## PE O-39:3

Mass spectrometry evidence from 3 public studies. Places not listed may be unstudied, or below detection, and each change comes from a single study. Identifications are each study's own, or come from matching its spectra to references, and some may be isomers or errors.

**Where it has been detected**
epididymal adipose tissue (Mus musculus)  1 study
cerebral cortex (Mus musculus)  1 study
skeletal muscle (Mus musculus)  1 study
blood serum (Rattus norvegicus)  1 study

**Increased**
aged (112 weeks) vs young (8 weeks) [cerebral cortex of male C57BL/6J mice]: 3.2-fold (n=5)